Title: Liver proteome after siRNA knockdown of FATP5 (Slc27a5) in FAAH S268D mice

Male FAAH S268D mice, which have impaired hydrolysis of N-acyl taurines, were fed a high-fat, high-fructose, high-cholesterol diet. They received a subcutaneous siRNA against Slc27a5 or saline vehicle, and livers were collected two weeks later. FATP5 is a liver acyl-CoA synthetase that activates bile acids and long-chain fatty acids, which BAAT then conjugates to taurine.

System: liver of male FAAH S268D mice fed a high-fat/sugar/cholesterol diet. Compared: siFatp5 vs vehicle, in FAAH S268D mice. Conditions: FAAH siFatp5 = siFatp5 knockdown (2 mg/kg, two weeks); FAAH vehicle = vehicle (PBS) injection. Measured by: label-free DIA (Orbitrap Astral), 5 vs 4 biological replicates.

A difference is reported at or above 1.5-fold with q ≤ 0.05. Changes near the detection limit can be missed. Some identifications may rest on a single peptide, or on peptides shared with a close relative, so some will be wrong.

Of 6398 proteins compared, none was higher and 2 lower in “FAAH siFatp5” than in “FAAH vehicle”.

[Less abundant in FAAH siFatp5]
* Slc27a5 (Long-chain fatty acid transport protein 5) — 23×
* Fdx1 (Adrenodoxin, mitochondrial) — 1.8×

FATP5 drops strongly, confirming silencing. Mitochondrial adrenodoxin (Fdx1) also decreases, but its fall is modest.